Mus musculus T-cell acute lymphocytic leukemia protein 1 homolog (Tal1) [P22091]

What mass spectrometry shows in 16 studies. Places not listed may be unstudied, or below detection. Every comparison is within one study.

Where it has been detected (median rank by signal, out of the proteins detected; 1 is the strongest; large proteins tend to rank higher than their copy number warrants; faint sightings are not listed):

- preCFU-E bone marrow progenitors | #1500 of 4400 (1 study)
- preMegE bone marrow progenitors | #1800 of 4200 (1 study)
- Ba/F3 cells | #2900 of 5700 (1 study)
- mast cells | #3400 of 6600 (1 study)
- spleen | #3800 of 8100 (4 studies, 2400 to 5900)
- microglia | #3700 of 6700 (4 studies, 3000 to 6100)
- blood progenitor cells | #4200 of 8300 (1 study)
- femur | #4100 of 6200 (1 study)
- immortalized bone marrow-derived macrophages | #4200 of 6300 (1 study)

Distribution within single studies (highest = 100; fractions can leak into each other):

- microglia 100, BV-2 cells 4

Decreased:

- tibial bone marrow of adult male C57BL/6JCrl mice; adenine-induced chronic kidney disease vs control diet, both vehicle-treated: 1.9× (n=5)
- spleen of C57BL/6J mice; 4 weeks vs 1 week of age: 3× (n=10)
- spleen of C57BL/6J mice; 8 weeks vs 4 weeks of age: 2.4× (n=10)

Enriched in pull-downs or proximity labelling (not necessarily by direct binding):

- streptavidin pull-downs of biotin-tetrazine clicked proteins from mouse DC2.4 dendritic cells; 10 µM sterculic acid vs vehicle, no LPS: 2.1× (n=3)
- streptavidin pull-downs of biotin-tetrazine clicked proteins from mouse DC2.4 dendritic cells; 10 µM sterculic acid vs vehicle, both after 100 ng/mL LPS for 24 h: 2.6× (n=3)